Title: JEQ12_014739 – Endoplasmin, Ovis aries [A0A6P3TF14]

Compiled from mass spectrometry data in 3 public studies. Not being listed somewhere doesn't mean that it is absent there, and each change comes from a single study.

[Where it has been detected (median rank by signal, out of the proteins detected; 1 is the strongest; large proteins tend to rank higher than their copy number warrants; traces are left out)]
  liver  rank 25 of 4800 (1 study)
  lymphatic muscle cells  rank 37 of 770 (1 study)

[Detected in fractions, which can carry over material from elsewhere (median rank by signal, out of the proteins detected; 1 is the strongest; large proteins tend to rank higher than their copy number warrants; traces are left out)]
  amniotic epithelial cells, culture medium  rank 100 of 2400 (1 study)
  amniotic epithelial cells, microvesicle-depleted culture medium  rank 430 of 2100 (1 study)